PF3D7_1012400 – Hypoxanthine phosphoribosyltransferase, Plasmodium falciparum

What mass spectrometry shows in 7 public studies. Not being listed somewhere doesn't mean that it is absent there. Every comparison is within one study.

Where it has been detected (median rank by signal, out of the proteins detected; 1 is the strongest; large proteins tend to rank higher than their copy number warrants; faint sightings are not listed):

* asexual blood stage (Plasmodium falciparum with Homo sapiens)	#38 of 5900 (1 study)
* cultured cells	#66 of 3500 (3 studies, 6 to 110)
* cultured cells (Plasmodium falciparum with Homo sapiens)	#99 of 2500 (1 study)
* stage V gametocytes	#180 of 2300 (1 study)
* gametocytes	#250 of 4300 (1 study)

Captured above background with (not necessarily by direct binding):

* anti-HA immunoprecipitates from Plasmodium falciparum DiCre clone II3 parasites in human erythrocytes at 16 h post-invasion; PfAP2-P-3HA pull-down vs control pull-down: 3.4x (n=3)